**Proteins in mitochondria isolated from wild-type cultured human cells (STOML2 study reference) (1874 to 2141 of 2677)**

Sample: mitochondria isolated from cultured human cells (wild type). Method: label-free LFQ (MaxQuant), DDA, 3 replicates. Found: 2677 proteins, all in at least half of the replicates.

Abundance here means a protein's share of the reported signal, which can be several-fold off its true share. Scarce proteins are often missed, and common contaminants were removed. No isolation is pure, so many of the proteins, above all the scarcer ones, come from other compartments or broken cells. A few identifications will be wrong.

Gene name	Amount (ppm)	Found in	Usual location
EIF6	32	3/3	cytoplasm and nucleus
NISCH	31	3/3	cell membrane and cytoplasm
FAM98B	31	3/3	nucleus and cytoplasm
VPS45	31	3/3	Golgi and endosome membrane
ZW10	31	3/3	cytoplasm and endoplasmic reticulum
CDS2	31	3/3	endoplasmic reticulum
DNAJC10	31	3/3	endoplasmic reticulum
ADAM9	31	3/3	cell membrane and secreted
TMX4	31	3/3	nucleus and endoplasmic reticulum
CPSF6	31	3/3	nucleus and nucleoplasm
FAM20B	31	3/3	Golgi
ADGRL2	31	3/3	postsynaptic cell membrane
SNX6	31	3/3	early endosome and early endosome membrane
CUL4B	31	3/3	cytoplasm and nucleus
ANXA6	31	3/3	cytoplasm and melanosome
ACP2	31	3/3	lysosome
COA5	31	3/3	
BZW1	31	3/3	
PRKACA/PRKACB	31	3/3	cytoplasm and cell membrane
NDUFB3	31	2/3	mitochondrion
CAVIN1	31	3/3	membrane and caveola
NME6	31	3/3	
ITGA6	31	3/3	cell membrane
CENPV	31	3/3	chromosome and centromere
PRPF6	31	3/3	nucleus and nucleoplasm
RPS26/RPS26P11	31	2/3	cytoplasm and cytosol
FUCA1	30	3/3	lysosome
MYDGF	30	3/3	secreted and endoplasmic reticulum
PSMD2	30	3/3	
NDUFAF6	30	3/3	mitochondrion and cytoplasm
SLC38A9	30	3/3	lysosome and late endosome membrane
TBCE	30	3/3	cytoplasm and cytoskeleton
SUN1	30	3/3	nucleus
PIP4K2A	30	3/3	cell membrane and nucleus
ANXA7	30	3/3	
COPB1	30	3/3	cytoplasm and Golgi
DNAJC8	30	3/3	nucleus
SLC5A6	30	3/3	cell membrane and apical cell membrane
ZYX	30	3/3	cytoplasm and cytoskeleton
RDH14	30	3/3	
SLC39A14	30	3/3	cell membrane and apical cell membrane
WDR6	30	3/3	cytoplasm
VPS26A	30	3/3	cytoplasm and endosome membrane
PDK1	30	3/3	mitochondrion
HSD17B8	30	3/3	mitochondrion
PAWR	30	3/3	cytoplasm and nucleus
LRWD1	30	2/3	nucleus and chromosome
DDX20	30	3/3	cytoplasm and nucleus
LASP1	29	3/3	cytoplasm and cell cortex
DBI	29	3/3	endoplasmic reticulum and Golgi
FNDC3A	29	3/3	Golgi
VPS29	29	2/3	cytoplasm and membrane
MUL1	29	3/3	mitochondrion and peroxisome
NUP188	29	3/3	nucleus and nuclear pore complex
NRCAM	29	3/3	cell membrane and cell projection
MTRFR	29	3/3	mitochondrion
COQ7	29	3/3	mitochondrion and nucleus
NPLOC4	29	2/3	cytoplasm and cytosol
SLC6A8	29	3/3	cell membrane and apical cell membrane
COX18	29	3/3	mitochondrion
PIP5K1A/PIPSL	29	3/3	cell membrane and cytoplasm
BTN2A1	29	3/3	membrane
DNAJB12	29	3/3	endoplasmic reticulum and nucleus
TRIP6	29	3/3	cytoplasm and cytoskeleton
TRIM25	29	3/3	cytoplasm and stress granule
AUH	29	3/3	mitochondrion
RPUSD4	29	3/3	mitochondrion and nucleus
EMC6	29	3/3	endoplasmic reticulum
DLG3	29	3/3	
TES	29	3/3	cytoplasm and cell junction
CDK5RAP1	29	3/3	mitochondrion
PLCB3	29	3/3	cytoplasm and membrane
VPS4A	29	3/3	late endosome membrane and midbody
YKT6	28	3/3	cytoplasm and cytosol
LSM12	28	2/3	cytoplasm
NCAPG	28	3/3	nucleus and cytoplasm
CSNK2A2	28	3/3	nucleus and cytoplasm
GLOD4	28	2/3	mitochondrion
SRRM2	28	3/3	nucleus
MAN1B1	28	3/3	endoplasmic reticulum
STAG2	28	3/3	nucleus and chromosome
CUL1	28	3/3	
SDHAF2	28	3/3	mitochondrion
ARPC1B	28	3/3	cytoplasm and cytoskeleton
NAA10	28	3/3	cytoplasm and nucleus
GATAD2B	28	3/3	nucleus and chromosome
PSTPIP2	28	3/3	cytoplasm and membrane
ALG6	28	3/3	endoplasmic reticulum
CPSF7	28	3/3	nucleus and cytoplasm
NUDT21	28	3/3	nucleus and cytoplasm
OMA1	28	3/3	mitochondrion
MBOAT7	28	3/3	endoplasmic reticulum
CSNK2A1/CSNK2A3	28	3/3	nucleus
B3GAT3	27	3/3	Golgi
GABPA	27	3/3	nucleus
CHMP4B	27	3/3	cytoplasm and cytosol
SLC25A20	27	3/3	mitochondrion
STRBP	27	3/3	cytoplasm
NOA1	27	3/3	mitochondrion
PITPNB	27	3/3	Golgi and endoplasmic reticulum
RAB31	27	3/3	Golgi and early endosome
NDUFB2	27	3/3	mitochondrion
KDSR	27	2/3	endoplasmic reticulum
PDK2	27	3/3	mitochondrion
TXLNA	27	3/3	
HARS1	27	3/3	cytoplasm
MCRIP1	27	3/3	nucleus and cytoplasm
LPCAT3	27	3/3	endoplasmic reticulum
BRD3	27	3/3	nucleus and chromosome
AIP	27	3/3	cytoplasm
WASF2	27	3/3	cytoplasm and cytoskeleton
DENR	27	3/3	cytoplasm
MYL6B	27	3/3	
ZNF512	27	3/3	nucleus
ITSN2	27	3/3	cytoplasm
PHIP	26	3/3	nucleus
RAB34	26	3/3	cytoplasm and Golgi
RIF1	26	3/3	nucleus and chromosome
METAP2	26	3/3	cytoplasm
SNRPF	26	3/3	cytoplasm and cytosol
TAPBP	26	2/3	endoplasmic reticulum
SNTB1	26	3/3	cell membrane and sarcolemma
NLRX1	26	3/3	mitochondrion
SVIL	26	3/3	cell membrane and cytoplasm
NUP43	26	3/3	chromosome and centromere
ATP5MJ	26	2/3	mitochondrion
TEFM	26	3/3	mitochondrion
OSBPL11	26	3/3	late endosome membrane and Golgi
SGPL1	26	3/3	endoplasmic reticulum
MGAT2	26	3/3	Golgi
TAP2	26	3/3	endoplasmic reticulum
SNRNP40	26	3/3	nucleus
EXOC2	26	3/3	midbody and midbody ring
GMPS	26	3/3	cytoplasm and cytosol
NCAPH	26	3/3	nucleus and cytoplasm
ENPP4	26	3/3	cell membrane
MCTS1	26	3/3	cytoplasm
GJA1	26	3/3	cell membrane and cell junction
MICALL1	26	3/3	recycling endosome membrane and late endosome membrane
GNAQ	26	3/3	cell membrane and Golgi
EARS2	25	3/3	mitochondrion
EXOC3	25	3/3	cytoplasm and perinuclear region
DECR1	25	3/3	mitochondrion
MTRF1	25	3/3	mitochondrion
FAM210A	25	3/3	membrane and mitochondrion
CBR4	25	3/3	mitochondrion
MGST1	25	2/3	endoplasmic reticulum and mitochondrion
BZW2	25	3/3	cytoplasm
RABL3	25	3/3	
PAIP1	25	3/3	cytoplasm
PSMB5	25	3/3	cytoplasm and nucleus
RAB11FIP5	25	3/3	cytoplasm and recycling endosome membrane
CD46	25	2/3	cytoplasmic vesicle and secretory vesicle
EXOC4	25	3/3	midbody and midbody ring
SLC25A21	25	2/3	mitochondrion
DHRS4/DHRS4L2	25	3/3	peroxisome and nucleus
ABCB6	25	3/3	cell membrane and mitochondrion
REPS1	25	3/3	membrane and clathrin-coated pit
SYNGR2	25	2/3	cytoplasmic vesicle membrane and cytoplasmic vesicle
KIF2A	25	3/3	cytoplasm and cytoskeleton
QTRT1	25	3/3	cytoplasm and mitochondrion
FAS	25	3/3	cell membrane and membrane raft
PHF6	25	3/3	nucleus and nucleolus
ARPC4	25	3/3	cytoplasm and cytoskeleton
SMU1	25	3/3	cytoplasm and nucleus
TRIP13	24	3/3	
CARMIL1	24	3/3	cytoplasm and cytoskeleton
DMAC1	24	3/3	mitochondrion
NIBAN2	24	3/3	cytoplasm and cytosol
FKBP9	24	3/3	endoplasmic reticulum
TIPRL	24	3/3	cytoplasm
KIDINS220	24	3/3	membrane and late endosome
USP30	24	3/3	mitochondrion
SDHAF3	24	3/3	mitochondrion
PSMD3	24	3/3	
SIAE	24	3/3	lysosome and cytoplasm
ITSN1	24	3/3	endomembrane system and synapse
PSMA6	24	3/3	cytoplasm and nucleus
EIF4G2	24	3/3	
IDE	24	3/3	cytoplasm and cytosol
SON	24	3/3	nucleus
SMIM8	24	3/3	membrane
GSPT1	24	3/3	
RNF2	24	3/3	nucleus and cytoplasm
GSK3A	24	3/3	
EDC3	24	3/3	cytoplasm and p-body
REEP4	24	3/3	endoplasmic reticulum
MSH6	24	3/3	nucleus and chromosome
TMEM160	24	2/3	mitochondrion
STXBP1	24	3/3	cytoplasm and cytosol
PAK2	24	3/3	cytoplasm and nucleus
BCL2L2/PABPN1	24	3/3	mitochondrion
AP3D1	24	3/3	cytoplasm and Golgi
KLC2	23	3/3	cytoplasm and cytoskeleton
CMPK1	23	3/3	nucleus and cytoplasm
BCKDK	23	2/3	mitochondrion
EPN1	23	2/3	cytoplasm and cell membrane
PTPRK	23	3/3	cell junction and adherens junction
PLOD2	23	3/3	rough endoplasmic reticulum membrane
TFB1M	23	3/3	mitochondrion
DDB1	23	3/3	cytoplasm and nucleus
CHLSN	23	3/3	secreted
ERGIC3	23	3/3	endoplasmic reticulum and Golgi
PIK3R1	23	3/3	
THRAP3	23	3/3	nucleus and nucleoplasm
LLGL2	23	3/3	cytoplasm
MIEF1	23	3/3	mitochondrion
CFL2	23	3/3	nucleus and cytoplasm
EXOC5	23	3/3	cytoplasm and midbody
ISCA2	23	3/3	mitochondrion
VPS13A	23	3/3	mitochondrion and endoplasmic reticulum
SLC27A4	23	3/3	endoplasmic reticulum
ATP6V1G1	23	2/3	apical cell membrane
RAD23B/RAD23A	23	2/3	nucleus and cytoplasm
PLPP1	23	3/3	cell membrane and apical cell membrane
NUP85	23	3/3	nucleus and nuclear pore complex
SSB	23	3/3	nucleus
WDR77	22	3/3	nucleus and cytoplasm
OPA3	22	2/3	mitochondrion
MINPP1	22	3/3	endoplasmic reticulum and secreted
CSTF2	22	2/3	nucleus
IGSF8	22	3/3	cell membrane
FAR1	22	3/3	peroxisome
SNX12	22	3/3	membrane
THEM4	22	3/3	cell membrane and cell projection
FYN	22	3/3	cytoplasm and nucleus
UBE2E1/UBE2E2/UBE2E3	22	3/3	nucleus
GNL3	22	3/3	nucleus and nucleolus
AGA	22	3/3	lysosome
TTN	22	3/3	cytoplasm and nucleus
SUMF2	22	3/3	endoplasmic reticulum
BID	22	3/3	cytoplasm and mitochondrion
STK11IP	22	3/3	cytoplasm
UFM1	22	2/3	nucleus and cytoplasm
PIGT	22	3/3	endoplasmic reticulum
ISOC1	22	3/3	
EFNB2	22	3/3	cell membrane and cell junction
PSMC4	22	3/3	cytoplasm and nucleus
TOR1A	22	3/3	endoplasmic reticulum and nucleus
ODR4	22	3/3	membrane
ECE1	22	3/3	cell membrane
EIF3J	22	3/3	cytoplasm
CAPNS1	22	3/3	cytoplasm and cell membrane
PBK	22	3/3	
DNAJC7	22	3/3	cytoplasm and nucleus
TRAM1	22	3/3	endoplasmic reticulum
NUMB	21	3/3	cell membrane and endosome membrane
LRBA	21	3/3	cell membrane and endoplasmic reticulum
HYPK	21	3/3	nucleus and cytoplasm
PDSS2	21	3/3	mitochondrion
GFER	21	3/3	mitochondrion and cytoplasm
MAGT1	21	3/3	cell membrane and endoplasmic reticulum
ORC3	21	3/3	nucleus and chromosome
CHDH	21	3/3	mitochondrion
PDLIM5	21	3/3	postsynaptic density and presynapse
PTPN23	21	3/3	nucleus and cytoplasm
ASS1	21	3/3	cytoplasm and cytosol
TMEM9	21	3/3	lysosome and late endosome membrane
SMARCD2	21	3/3	nucleus
NAA50	21	3/3	cytoplasm and nucleus
BCAP29	21	3/3	endoplasmic reticulum
NUTF2	21	3/3	cytoplasm and cytosol
SLC17A5	21	3/3	basolateral cell membrane and cytoplasmic vesicle
PIEZO1	21	3/3	endoplasmic reticulum and cell membrane
ABCB8	21	3/3	mitochondrion
TMEM222	21	3/3	membrane and cell projection
DNAJB1	21	3/3	cytoplasm and nucleus
ACAT2	21	3/3	cytoplasm and cytosol